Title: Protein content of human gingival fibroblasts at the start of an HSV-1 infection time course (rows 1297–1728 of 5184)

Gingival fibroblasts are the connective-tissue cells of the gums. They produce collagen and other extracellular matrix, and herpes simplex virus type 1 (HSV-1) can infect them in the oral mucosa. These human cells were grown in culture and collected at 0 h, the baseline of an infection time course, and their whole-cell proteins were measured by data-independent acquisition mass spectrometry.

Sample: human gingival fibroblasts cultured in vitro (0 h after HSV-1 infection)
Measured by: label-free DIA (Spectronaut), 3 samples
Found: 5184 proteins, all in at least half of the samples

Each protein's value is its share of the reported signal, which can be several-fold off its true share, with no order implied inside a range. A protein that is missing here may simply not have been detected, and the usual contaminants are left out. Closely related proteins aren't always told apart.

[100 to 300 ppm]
A0A1U9X7R2 (Guanine nucleotide-binding protein-like 1); A0A384MDT7 (Heat shock-related 70 kDa protein 2); A0A384ME16 (Growth factor receptor-bound protein 2); A8K0J3 (Serine/threonine-protein kinase TAO3); A8K237 (NADH-cytochrome b5 reductase); A8K3B6 (Tyrosine-protein kinase); A8K503 (SUMO-conjugating enzyme UBC9); A8K5S3 (IST1 homolog); A8K651 (Complement component 1 Q subcomponent-binding protein, mitochondrial); A8K6C9 (Insulin-like growth factor II); A8K787 (ADP/ATP translocase); A8K940 (cDNA FLJ77630, highly similar to Homo sapiens BPY2 interacting protein 1, mRNA); ABCD3 (ATP-binding cassette sub-family D member 3) [A0A3B3ITW3]; ABCF2 (ATP-binding cassette sub-family F member 2) [A0A090N7Y2].
ABHD12 (Lysophosphatidylserine lipase ABHD12) [Q8N2K0]; ACACA (Acetyl-CoA carboxylase 1) [Q13085]; ACAD9 (Complex I assembly factor ACAD9, mitochondrial) [Q9H845]; ACAP2 (Arf-GAP with coiled-coil, ANK repeat and PH domain-containing protein 2) [Q15057]; ACBD3 (Golgi resident protein GCP60) [Q9H3P7]; ACOT9 (Acyl-coenzyme A thioesterase 9, mitochondrial) [Q9Y305]; ACTA1 (Actin, alpha skeletal muscle) [P68133]; ADD3 (Gamma-adducin) [Q9UEY8]; ALDH16A1 (Aldehyde dehydrogenase family 16 member A1) [Q8IZ83]; ALDH1L2 (10-formyltetrahydrofolate dehydrogenase) [A0A494C1M4]; ALDH3A2 (Aldehyde dehydrogenase) [A0A5F9ZHI5]; APPL2 (DCC-interacting protein 13-beta) [Q8NEU8]; ARAP1 (Arf-GAP with Rho-GAP domain, ANK repeat and PH domain-containing protein 1) [Q96P48]; ATG2B (Autophagy-related protein 2 homolog B) [Q96BY7].
ATP13A1 (Endoplasmic reticulum transmembrane helix translocase) [Q9HD20]; ATP2A3 (Sarcoplasmic/endoplasmic reticulum calcium ATPase 3) [Q93084]; ATXN2L (Ataxin-2-like protein) [Q8WWM7]; B0AZQ4 (Structural maintenance of chromosomes protein); B2R6F5 (Protein XRP2); B2R6S9 (Alpha-2-macroglobulin receptor-associated protein); B2R7C5 (DNA replication licensing factor MCM3); B2R802 (U1 small nuclear ribonucleoprotein A); B2RA72 (cDNA, FLJ94734, Homo sapiens CHMP1.5 protein (CHMP1.5), mRNA); B2RAH5 (Protein phosphatase 1 regulatory subunit); B2RAR2 (RNA-binding protein NOB1); B2RB47 (AMP deaminase); B2RD27 (26S proteasome non-ATPase regulatory subunit 7); B2RD51 (Proteasome assembly chaperone 1).
B2RD79 (Ubiquitin carboxyl-terminal hydrolase); B3KM47 (SEC23-interacting protein); B3KPH3 (1-acylglycerol-3-phosphate O-acyltransferase); B3KQ33 (cDNA FLJ32715 fis, clone TESTI2000784, highly similar to Importin-4); B3KQF0 (Translocation protein SEC63 homolog); B3KU62 (Protein NDRG1); B3KVJ8 (Chloride channel protein); B3KVY9 (Adenosine 3'-phospho 5'-phosphosulfate transporter 1); B3KXW5 (AP-1 complex subunit gamma); B4DHQ3 (Phosphoserine aminotransferase); B4DJ38 (Pentatricopeptide repeat-containing protein 1, mitochondrial); B4DPG9 (cDNA FLJ59630, highly similar to Growth hormone-inducible transmembrane protein); B4DSN3 (cDNA FLJ60345, highly similar to Protein transport protein Sec24C); B4DTH2 (Fibronectin).
B7Z3E3 (Reticulon); B7Z7D5 (Axin interactor, dorsalization-associated protein); B7Z829 (Endoplasmic reticulum junction formation protein lunapark); B7Z832 (Thrombospondin-4); B7Z8W3 (cDNA FLJ53272, highly similar to Homo sapiens LIM domain 7 (LMO7), mRNA); BANF1 (Barrier-to-autointegration factor) [O75531]; BDH2 (Dehydrogenase/reductase SDR family member 6) [Q9BUT1]; BLMH (Bleomycin hydrolase) [Q13867]; BROX (BRO1 domain-containing protein BROX) [Q5VW32]; CARM1 (Histone-arginine methyltransferase CARM1) [Q86X55]; CARS2 (Probable cysteine--tRNA ligase, mitochondrial) [Q9HA77]; CASP3 (Caspase-3) [P42574]; CC2D1B (Coiled-coil and C2 domain-containing protein 1B) [Q5T0F9]; CCDC124 (Coiled-coil domain-containing protein 124) [Q96CT7].
CCDC22 (Coiled-coil domain-containing protein 22) [O60826]; CCDC47 (PAT complex subunit CCDC47) [Q96A33]; CCDC93 (Coiled-coil domain-containing protein 93) [F8W9X7]; CDC42BPB (Non-specific serine/threonine protein kinase) [H0YLY0]; CHMP2A (Charged multivesicular body protein 2A) [M0R1T5]; CHMP3 (Charged multivesicular body protein 3) [Q9Y3E7]; CHMP4B (Charged multivesicular body protein 4b) [Q9H444]; CKAP5 (Cytoskeleton-associated protein 5) [Q14008]; COG6 (Conserved oligomeric Golgi complex subunit 6) [A0A140VJG7]; COLGALT1 (Procollagen galactosyltransferase 1) [Q8NBJ5]; COMT (Catechol O-methyltransferase) [P21964]; COPS2 (COP9 signalosome complex subunit 2) [P61201]; COPZ2 (Coatomer subunit zeta-2) [Q9P299]; COX6B1 (Cytochrome c oxidase subunit 6B1) [P14854].
CRAT (Carnitine O-acetyltransferase) [A0A7P0TAR1]; CRK (Adapter molecule crk) [A0A0S2Z3Q4]; CRKL (Crk-like protein) [P46109]; CTNND1 (Catenin delta 1) [C9JZR2]; CTSA (Carboxypeptidase) [A0A7I2V4K5]; CYC1 (Cytochrome c1, heme protein, mitochondrial) [P08574]; CYLN2 (Cytoplasmic linker 2, isoform CRA_b) [A0A140VJG6]; CYP1B1 (Cytochrome P450 1B1) [Q16678]; DAZAP1 (DAZ-associated protein 1) [K7EK33]; DCTN3 (Dynactin subunit 3) [O75935]; DDX54 (ATP-dependent RNA helicase DDX54) [Q8TDD1]; DHRS4 (Dehydrogenase/reductase SDR family member 4) [Q9BTZ2]; DHRS7 (Dehydrogenase/reductase SDR family member 7) [Q9Y394]; DIABLO (Direct IAP-binding protein with low pI) [Q502X2].
DKFZp667H197 (RNA-binding protein 12) [Q69YJ7]; DKFZp781F1414 (Neuropilin) [Q68DN3]; DNAJC13 (DnaJ homolog subfamily C member 13) [O75165]; DPM1 (Dolichol-phosphate mannosyltransferase subunit 1) [H0Y368]; DST (Dystonin) [A0A7P0T890]; ECH1 (Delta(3,5)-Delta(2,4)-dienoyl-CoA isomerase, mitochondrial) [Q13011]; ECI1 (Enoyl-CoA delta isomerase 1, mitochondrial) [P42126]; EDF1 (Endothelial differentiation-related factor 1) [O60869]; EDIL3 (EGF-like repeat and discoidin I-like domain-containing protein 3) [O43854]; EHD3 (EH domain-containing protein 3) [Q9NZN3]; EIF2B3 (Translation initiation factor eIF2B subunit gamma) [Q9NR50]; EIF3J (Eukaryotic translation initiation factor 3 subunit J) [O75822]; EMC6 (ER membrane protein complex subunit 6) [Q9BV81]; ENAH (Protein enabled homolog) [A0A097PID1].
EPS8L2 (Epidermal growth factor receptor kinase substrate 8-like protein 2) [Q9H6S3]; ERAP1 (Endoplasmic reticulum aminopeptidase 1) [Q9NZ08]; ESYT2 (Extended synaptotagmin-2) [A0A499FIX8]; EXOC4 (Exocyst complex component Sec8) [Q6NX51]; FADS2 (Acyl-CoA 6-desaturase) [O95864]; FAHD2A (Oxaloacetate tautomerase FAHD2A, mitochondrial) [Q96GK7]; FAM3C (Protein FAM3C) [Q92520]; FBLN5 (Fibulin-5) [A0A9L9PXD9]; FGFR2-AHCYL1 (Adenosylhomocysteinase) [V5YQL4]; FIS1 (Mitochondrial fission 1 protein) [Q9Y3D6]; FKBP11 (Peptidylprolyl isomerase) [F8VU90]; FKBP4 (Peptidyl-prolyl cis-trans isomerase FKBP4) [Q02790]; FXR1 (RNA-binding protein FXR1) [A0A0F7KYT8]; FYCO1 (FYVE and coiled-coil domain-containing protein 1) [Q9BQS8].
GABARAPL2 (Gamma-aminobutyric acid receptor-associated protein-like 2) [P60520]; GALK1 (Galactokinase) [P51570]; GDI1 (Rab GDP dissociation inhibitor alpha) [P31150]; GFM1 (Elongation factor G, mitochondrial) [Q96RP9]; GMFB (Glia maturation factor beta) [P60983]; GMPR2 (GMP reductase) [H0YLV5]; GNAQ (Guanine nucleotide-binding protein G(q) subunit alpha) [P50148]; GNPDA2 (Glucosamine-6-phosphate deaminase 2) [Q8TDQ7]; GSDME (Gasdermin-E) [O60443]; HGFAC (Hepatocyte growth factor activator serine protease) [D6RAR4]; HGS (Hepatocyte growth factor-regulated tyrosine kinase substrate) [A0A0S2Z4Q4]; HLA-C (HLA class I histocompatibility antigen, C alpha chain) [P10321]; HMGB2 (High mobility group protein B2) [P26583]; HMGB3 (High mobility group protein B3) [E7EQU1].
HMGCL (Hydroxymethylglutaryl-CoA lyase, mitochondrial) [B1AK13]; HMGCS1 (Hydroxymethylglutaryl-CoA synthase, cytoplasmic) [Q01581]; HNRNPDL (Heterogeneous nuclear ribonucleoprotein D-like) [A0A087WUK2]; HS1BP3 (HCLS1-binding protein 3) [Q53T59]; HSD17B10 (3-hydroxyacyl-CoA dehydrogenase type-2) [Q99714]; IARS2 (Isoleucine--tRNA ligase, mitochondrial) [Q9NSE4]; IGF2BP2 (Insulin-like growth factor 2 mRNA-binding protein 2) [F8W930]; IGFBP4 (Insulin-like growth factor-binding protein 4) [P22692]; ITPA (Inosine triphosphate pyrophosphatase) [Q9BY32]; IVD (Isovaleryl-CoA dehydrogenase, mitochondrial) [A0A0A0MT83]; JAK1 (Tyrosine-protein kinase) [A0A0A0N0M2]; KPNA4 (Importin subunit alpha) [A0A7I2YQ95]; KTN1 (Kinectin) [Q86UP2]; LAMTOR4 (Ragulator complex protein LAMTOR4) [A0A087WV46].
LARP1 (La-related protein 1) [Q6PKG0]; LIMS1 (LIM and senescent cell antigen-like-containing domain protein 1) [P48059]; LONP1 (Lon protease homolog, mitochondrial) [K7EJE8]; LPXN (Leupaxin) [O60711]; LSM8 (U6 snRNA-associated Sm-like protein LSm8) [O95777]; LYPLA1 (Palmitoyl-protein hydrolase) [A0A087X1K9]; MAN2A1 (Alpha-mannosidase) [A5PKX5]; MAP2K3 (Dual specificity mitogen-activated protein kinase kinase 3) [P46734]; MCM7 (DNA replication licensing factor MCM7) [B2RBA6]; MCU (Calcium uniporter protein, mitochondrial) [Q8NE86]; ME2 (Malic enzyme) [A0A1W2PPH1]; MICAL1 (F-actin monooxygenase) [A0A1S5UZH2]; MMP3 (Stromelysin-1) [P08254]; MRC2 (C-type mannose receptor 2) [Q9UBG0].
MRPS28 (Mitochondrial ribosomal protein S28 isoform 4) [A0A0S2Z5D2]; MSRB3 (Peptide-methionine (R)-S-oxide reductase) [F5H199]; MTAP (Purine nucleoside phosphorylase) [Q05DJ2]; MTHFD1L (Formate--tetrahydrofolate ligase) [A0A087WVM4]; MUT (Methylmalonyl-CoA mutase, mitochondrial) [A0A2S1PH16]; MYDGF (Myeloid-derived growth factor) [Q969H8]; MYH10 (Myosin-10) [P35580]; NAA15 (N-alpha-acetyltransferase 15, NatA auxiliary subunit) [Q9BXJ9]; NAT10 (RNA cytidine acetyltransferase) [Q9H0A0]; NDUFA10 (NADH dehydrogenase [ubiquinone] 1 alpha subcomplex subunit 10, mitochondrial) [A0A087WXC5]; NDUFA13 (NADH dehydrogenase [ubiquinone] 1 alpha subcomplex subunit 13) [Q9P0J0]; NDUFA8 (NADH dehydrogenase [ubiquinone] 1 alpha subcomplex subunit 8) [P51970]; NDUFB10 (NADH dehydrogenase [ubiquinone] 1 beta subcomplex subunit 10) [O96000]; NDUFB3 (NADH dehydrogenase [ubiquinone] 1 beta subcomplex subunit 3) [O43676].
NEDD8-MDP1 (Magnesium-dependent phosphatase 1) [E9PL57]; NHERF1 (Na(+)/H(+) exchange regulatory cofactor NHE-RF1) [O14745]; NOP2 (28S rRNA (cytosine(4447)-C(5))-methyltransferase) [P46087]; NOP56 (Nucleolar protein 56) [O00567]; NPC1 (Niemann-Pick C1 protein) [A0A0A8JCD0]; NPLOC4 (Nuclear protein localization protein 4 homolog) [A0A994J7H4]; NPM3 (Nucleoplasmin-3) [O75607]; NT5C2 (Cytosolic purine 5'-nucleotidase) [A0A6Q8PHP0]; NTPCR (Cancer-related nucleoside-triphosphatase) [Q9BSD7]; NUDCD1 (NudC domain-containing protein 1) [Q96RS6]; NUDT5 (ADP-sugar pyrophosphatase) [A6NFX8]; NUP93 (Nuclear pore complex protein Nup93) [H3BVG0]; NXN (Nucleoredoxin) [Q6DKJ4]; OCIAD1 (OCIA domain-containing protein 1) [Q9NX40].
OSBP (Oxysterol-binding protein 1) [P22059]; PARD3 (Partitioning defective 3 homolog) [Q5VWU8]; PCCB (Propionyl-CoA carboxylase beta chain, mitochondrial) [A0A1B2JLU8]; PCYT2 (Ethanolamine-phosphate cytidylyltransferase) [Q99447]; PDCD10 (Programmed cell death protein 10) [Q9BUL8]; PDIA5 (Protein disulfide-isomerase A5) [Q14554]; PFDN6 (Prefoldin subunit 6) [O15212]; PGM2 (Phosphopentomutase) [Q96G03]; PI4K2A (Phosphatidylinositol 4-kinase type 2-alpha) [Q9BTU6]; PLA2G4A (Cytosolic phospholipase A2) [P47712]; PLOD1 (Procollagen-lysine,2-oxoglutarate 5-dioxygenase 1) [Q02809]; PMM2 (Phosphomannomutase 2) [O15305]; POGLUT3 (Protein O-glucosyltransferase 3) [Q7Z4H8]; POLD1 (DNA polymerase) [A0A087WYJ2].
PON2 (Paraoxonase) [A0A0J9YXF2]; PPA2 (Inorganic pyrophosphatase 2, mitochondrial) [Q9H2U2]; PPP2R2A (Serine/threonine-protein phosphatase 2A 55 kDa regulatory subunit B alpha isoform) [P63151]; PREP (Prolyl endopeptidase) [P48147]; PRKAR2A (cAMP-dependent protein kinase type II-alpha regulatory subunit) [A0A0S2Z472]; PRKCA (Protein kinase C alpha type) [P17252]; PRPF8 (Pre-mRNA-processing-splicing factor 8) [A0A994J491]; PRRC1 (Protein PRRC1) [Q96M27]; PSMD12 (26S proteasome non-ATPase regulatory subunit 12) [O00232]; PSME3 (Proteasome activator complex subunit 1) [K9J957]; PSMF1 (Proteasome inhibitor PI31 subunit) [Q5QPM7]; PTGIS (Prostacyclin synthase) [Q16647]; PTPN1 (Tyrosine-protein phosphatase non-receptor type 1) [P18031]; PTX3 (Pentraxin-related protein PTX3) [P26022].
Q53FI7 (Four and a half LIM domains protein 1); Q53G16 (RNA helicase); Q53GS0 (GTP-binding protein 4); QSCN6 (Sulfhydryl oxidase) [A0A140VKE5]; RAB10 (Ras-related protein Rab-10) [P61026]; RAB1A (Ras-related protein Rab-1A) [P62820]; RAB22A (Ras-related protein Rab-22A) [Q9UL26]; RAB5A (Ras-related protein Rab-5A) [P20339]; RBM14 (RNA-binding protein 14) [Q96PK6]; RBM39 (RNA-binding protein 39) [Q14498]; RBM8A (RNA-binding protein 8A) [Q9Y5S9]; RBMS1 (RNA binding motif single stranded interacting protein 1 isoform 1) [A0A0S2Z499]; RBX1 (E3 ubiquitin-protein ligase RBX1) [P62877]; RCC1 (Regulator of chromosome condensation) [A0A0S2Z3I4].
RETSAT (All-trans-retinol 13,14-reductase) [Q6NUM9]; RHOG (Rho-related GTP-binding protein RhoG) [P84095]; RIC8A (Chaperone Ric-8A) [Q9NPQ8]; RIPK3 (Receptor-interacting serine/threonine-protein kinase 3) [Q9Y572]; RIPOR1 (Rho family-interacting cell polarization regulator 1) [Q6ZS17]; RNPS1 (RNA-binding protein with serine-rich domain 1) [H3BMM9]; RO60 (RNA-binding protein RO60) [P10155]; RPS27 (Small ribosomal subunit protein eS27) [P42677]; RPS6KA3 (Ribosomal protein S6 kinase alpha-3) [P51812]; RRAS (Ras-related protein R-Ras) [P10301]; RSL1D1 (Ribosomal L1 domain-containing protein 1) [A0PJ61]; RUFY1 (RUN and FYVE domain-containing protein 1) [Q96T51]; SACM1L (Phosphatidylinositol-3-phosphatase SAC1) [A0A9L9PXB9]; SAE1 (SUMO-activating enzyme subunit 1) [Q9UBE0].
SARS1 (Serine--tRNA ligase, cytoplasmic) [P49591]; SCRN1 (Secernin-1) [Q12765]; SCYL1 (N-terminal kinase-like protein) [E9PK59]; SF3A1 (Splicing factor 3A subunit 1) [Q15459]; SGTA (Small glutamine-rich tetratricopeptide repeat-containing protein alpha) [A0A7I2V5Z3]; SH3GLB1 (Endophilin-B1) [Q9Y371]; SLC25A22 (Mitochondrial glutamate carrier 1) [Q9H936]; SMARCC2 (SWI/SNF related BAF chromatin remodeling complex subunit C2) [F8VXC8]; SMBP (Transmembrane 9 superfamily member) [Q96JZ5]; SNRNP200 (U5 small nuclear ribonucleoprotein 200 kDa helicase) [O75643]; SNRNP70 (U1 small nuclear ribonucleoprotein 70 kDa) [P08621]; SNRPA1 (U2 small nuclear ribonucleoprotein A') [P09661]; SORD (Sorbitol dehydrogenase) [Q00796]; SPAG9 (C-Jun-amino-terminal kinase-interacting protein 4) [O60271].
SRC (Proto-oncogene tyrosine-protein kinase Src) [P12931]; SRSF3 (Serine/arginine-rich splicing factor 3) [P84103]; SRSF9 (Serine/arginine-rich splicing factor 9) [Q13242]; SSB (La ribonucleoprotein) [B5BUB5]; STAM (Signal transducing adapter molecule 1) [Q92783]; STK24 (non-specific serine/threonine protein kinase) [B4DR80]; STK39 (non-specific serine/threonine protein kinase) [A0A8V8TKT5]; STOML2 (Stomatin-like protein 2, mitochondrial) [Q9UJZ1]; STUB1 (E3 ubiquitin-protein ligase CHIP) [Q9UNE7]; TBC1D15 (TBC1 domain family member 15) [Q8TC07]; TBL2 (Transducin beta-like protein 2) [A0A0S2Z5F3]; TEP1 (Telomerase protein component 1) [Q99973]; TIGAR (Fructose-2,6-bisphosphatase TIGAR) [Q9NQ88]; TIPRL (TIP41-like protein) [O75663].
TM9SF2 (Transmembrane 9 superfamily member 2) [Q99805]; TOLLIP (Toll-interacting protein) [Q9H0E2]; TOMM34 (Mitochondrial import receptor subunit TOM34) [Q15785]; TOMM40 (Mitochondrial import receptor subunit TOM40 homolog) [O96008]; TOP1 (DNA topoisomerase 1) [P11387]; TOR1AIP1 (Torsin-1A-interacting protein 1) [Q5JTV8]; TRIOBP (TRIO and F-actin-binding protein) [Q9H2D6]; TRIP13 (Pachytene checkpoint protein 2 homolog) [Q15645]; TRPM4 (Transient receptor potential cation channel subfamily M member 4) [Q8TD43]; TSFM (Elongation factor Ts, mitochondrial) [P43897]; TSN (Translin) [E9PGT1]; TUBA4A (Tubulin alpha-4A chain) [P68366]; TXLNA (Alpha-taxilin) [P40222]; TXNDC12 (Thioredoxin domain-containing protein 12) [O95881].
UBAP2L (Ubiquitin-associated protein 2-like) [Q14157]; UBE2L3 (Ubiquitin-conjugating enzyme E2 L3) [P68036]; UBE2V2 (Ubiquitin-conjugating enzyme E2 variant 2) [Q15819]; UFL1 (E3 UFM1-protein ligase 1) [O94874]; UMPS (Uridine 5'-monophosphate synthase) [P11172]; UNC45A (Protein unc-45 homolog A) [Q9H3U1]; USP24 (Ubiquitin carboxyl-terminal hydrolase 24) [A0A0U1RQI9]; USP7 (Ubiquitin carboxyl-terminal hydrolase 7) [A0A669KBL1]; USP9X (Ubiquitin carboxyl-terminal hydrolase 9X) [Q93008]; VPS13C (Intermembrane lipid transfer protein VPS13C) [Q709C8]; VPS16 (Vacuolar protein sorting-associated protein 16 homolog) [Q9H269]; VPS4A (Vacuolar protein sorting-associated protein 4A) [Q9UN37]; WBP2 (WW domain binding protein 2) [A6NG10]; WDFY1 (WD repeat and FYVE domain-containing protein 1) [Q8IWB7].
WFS1 (Wolframin) [A0A669KAX3]; YAP1 (Transcriptional coactivator YAP1) [P46937]; YBX3 (Y-box-binding protein 3) [P16989]; ZC3H7B (Zinc finger CCCH domain-containing protein 7B) [Q9UGR2]; ZC3HAV1 (Zinc finger CCCH-type antiviral protein 1) [Q7Z2W4].

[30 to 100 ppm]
A0A140VJM0 (Integrin alpha-3); A0A384MDM4 (Fibrillin-1); A8K005 (GTP-binding protein Rheb); A8K180 (Actin nucleation-promoting factor WASL); A8K1U0 (Next to BRCA1 gene 1 protein); A8K2W4 (BRCA1-associated protein); A8K329 (cDNA FLJ76656, highly similar to Homo sapiens scaffold attachment factor B (SAFB), mRNA); A8K9D8 (Reversion-inducing cysteine-rich protein with Kazal motifs); ABI1 (Abl interactor 1) [A0A0A0MRT6]; ACTN2 (F-actin cross-linking protein) [A0A494C1A0]; ADPRS (ADP-ribosylhydrolase ARH3) [Q9NX46]; ADSL (Adenylosuccinate lyase) [A0A1B0GWJ0]; AFG3L2 (AFG3 like matrix AAA peptidase subunit 2) [A0A8I5KVV1]; AFM (Afamin) [P43652].
AP3D1 (AP-3 complex subunit delta) [A0A8V8TQW4]; AP3M1 (AP-3 complex subunit mu-1) [Q9Y2T2]; AP3M2 (AP-3 complex subunit mu-2) [P53677]; ARF5 (ADP-ribosylation factor 5) [P84085]; ARL6IP6 (ADP ribosylation factor like GTPase 6 interacting protein 6) [A0A8I5KQ30]; ASAP1 (ArfGAP with SH3 domain, ankyrin repeat and PH domain 1) [A0A0A0MRE5]; ASL (Argininosuccinate lyase) [P04424]; ATOX1 (Copper transport protein ATOX1) [E5RGN3]; B2R514 (COP9 signalosome complex subunit 6); B2R7C2 (Centromere/kinetochore protein zw10 homolog); B2RA70 (Tyrosine-protein kinase); B2RAK1 (Leucyl-cystinyl aminopeptidase); B3KM68 (eIF5-mimic protein 1); B3KM97 (Very-long-chain enoyl-CoA reductase).
B3KNX0 (cDNA FLJ30621 fis, clone CTONG2001681, highly similar to Complement C1s subcomponent); B4DDI9 (NADPH:adrenodoxin oxidoreductase, mitochondrial); B4DJI2 (Progranulin); B4DLN1 (Mitochondrial dicarboxylate carrier); B4DWI8 (Paraspeckle component 1); B4E2S3 (cDNA FLJ56561); B7Z5H9 (Beta-galactosidase); CTDP1 (RNA polymerase II subunit A C-terminal domain phosphatase) [Q9Y5B0]; CTSZ (Cathepsin X) [A0A7P0T989]; DCTN4 (Dynactin subunit 4) [A0A0S2Z5B8]; DCTN6 (Dynactin subunit 6) [O00399]; DDX23 (Probable ATP-dependent RNA helicase DDX23) [A0A8V8TR86]; DERA (Deoxyribose-phosphate aldolase) [Q9Y315]; DHX16 (Pre-mRNA-splicing factor ATP-dependent RNA helicase DHX16) [O60231].
DNAJB11 (DnaJ homolog subfamily B member 11) [Q9UBS4]; DNAJC3 (DnaJ homolog subfamily C member 3) [Q13217]; DNAJC8 (DnaJ homolog subfamily C member 8) [O75937]; ECHDC1 (Ethylmalonyl-CoA decarboxylase) [H0Y5L2]; ECM1 (Extracellular matrix protein 1) [Q16610]; EPS15 (Epidermal growth factor receptor substrate 15) [P42566]; ERH (Enhancer of rudimentary homolog) [P84090]; EXOC6B (Exocyst complex component) [A0A0U1RRB6]; FBL (rRNA 2'-O-methyltransferase fibrillarin) [P22087]; GAPD (glyceraldehyde-3-phosphate dehydrogenase (phosphorylating)) [Q16768]; GLTP (Glycolipid transfer protein) [F5H0U5]; GMDS (GDP-mannose 4,6 dehydratase) [O60547]; GMPPA (GDP-mannose pyrophosphorylase A) [A0A804HIS0]; GNG10 (Guanine nucleotide-binding protein G(I)/G(S)/G(O) subunit gamma-10) [P50151].
H6PD (GDH/6PGL endoplasmic bifunctional protein) [O95479]; HK2 (Hexokinase-2) [P52789]; HNRNPA0 (Heterogeneous nuclear ribonucleoprotein A0) [Q13151]; HPRT1 (Hypoxanthine-guanine phosphoribosyltransferase) [P00492]; IDH3G (Isocitrate dehydrogenase [NAD] subunit gamma, mitochondrial) [P51553]; IDI1 (Isopentenyl-diphosphate Delta-isomerase 1) [Q13907]; ITPR3 (Inositol 1,4,5-trisphosphate-gated calcium channel ITPR3) [Q14573]; JCAD (Junctional cadherin 5-associated protein) [Q9P266]; KIF2A (Kinesin-like protein) [A0A6Q8PFA6]; KPNA3 (Importin subunit alpha-4) [O00505]; KYNU (Kynureninase) [A8K7T0]; LAMA4 (Laminin subunit alpha-4) [Q16363]; LRRC40 (Leucine-rich repeat-containing protein 40) [Q9H9A6]; LYPLAL1 (Lysophospholipase-like protein 1) [Q5VWZ2].
MAN1A1 (Mannosyl-oligosaccharide 1,2-alpha-mannosidase IA) [P33908]; MCM5 (DNA replication licensing factor MCM5) [P33992]; ME1 (NADP-dependent malic enzyme) [P48163]; MRE11 (Double-strand break repair protein MRE11) [P49959]; MRPS7 (Small ribosomal subunit protein uS7m) [J3QLS3]; NCOA4 (Nuclear receptor coactivator 4) [Q13772]; NDUFAB1 (Acyl carrier protein, mitochondrial) [O14561]; NDUFAF2 (NADH dehydrogenase [ubiquinone] 1 alpha subcomplex assembly factor 2) [Q8N183]; NRDC (Nardilysin) [O43847]; NUDCD2 (NudC domain-containing protein 2) [Q8WVJ2]; PCYT1A (Choline-phosphate cytidylyltransferase) [C9J050]; PDE12 (Phosphodiesterase 12) [F6T1Q0]; PGLYRP2 (N-acetylmuramoyl-L-alanine amidase) [Q96PD5]; PGP (Glycerol-3-phosphate phosphatase) [A6NDG6].
PLBD2 (Putative phospholipase B-like 2) [Q8NHP8]; PLCB4 (1-phosphatidylinositol 4,5-bisphosphate phosphodiesterase) [A0A7P0MRI8]; PPP2R5D (Serine/threonine-protein phosphatase 2A 56 kDa regulatory subunit) [E9PFR3]; PPP5C (Serine/threonine-protein phosphatase 5) [P53041]; PSMB8 (Proteasome subunit beta type-8) [P28062]; Q7Z4X2 (NADH dehydrogenase [ubiquinone] 1 beta subcomplex subunit 11, mitochondrial); RAB3GAP1 (Rab3 GTPase-activating protein catalytic subunit) [A0A8J9AUI2]; RAB9A (Ras-related protein Rab-9A) [P51151]; RABIF (Guanine nucleotide exchange factor MSS4) [P47224]; RALB (Ras-related protein Ral-B) [P11234]; RETREG3 (Reticulophagy regulator 3) [Q86VR2]; RIN1 (Ras and Rab interactor 1 isoform 2) [A0A0S2Z4T5]; RMDN1 (Regulator of microtubule dynamics protein 1) [Q96DB5]; RPLP1 (Large ribosomal subunit protein P1) [P05386].
RRAGC (Ras-related GTP-binding protein C) [Q9HB90]; SEC62 (Translocation protein SEC62) [A0JLN5]; SLC35A4 (SLC35A4 upstream open reading frame protein) [L0R6Q1]; SNX29 (Sorting nexin-29) [Q8TEQ0]; SP100 (Nuclear autoantigen Sp-100) [P23497]; SPR (Sepiapterin reductase) [P35270]; SPTLC1 (Serine palmitoyltransferase 1) [A0A8I5QKQ8]; STXBP1 (Syntaxin-binding protein 1) [P61764]; SVEP1 (Sushi, von Willebrand factor type A, EGF and pentraxin domain-containing protein 1) [Q4LDE5]; SYNGR1 (Synaptogyrin 1) [B5MCD7]; TMCO1 (Calcium load-activated calcium channel) [B7Z591]; TMED7 (Transmembrane emp24 domain-containing protein 7) [Q9Y3B3]; TOMM22 (Mitochondrial import receptor subunit TOM22 homolog) [Q9NS69]; TRIM21 (E3 ubiquitin-protein ligase TRIM21) [P19474].
TTN (Titin) [Q8WZ42]; UQCRQ (Cytochrome b-c1 complex subunit 8) [O14949]; VASN (Vasorin) [Q6EMK4]; VPS28 (Vacuolar protein sorting-associated protein 28 homolog) [Q9UK41]; VPS33A (Vacuolar protein sorting-associated protein 33A) [A0A2R8YF87]; WASF2 (Actin-binding protein WASF2) [Q9Y6W5]; WASH (Actin nucleation promoting factor) [A9QQ22].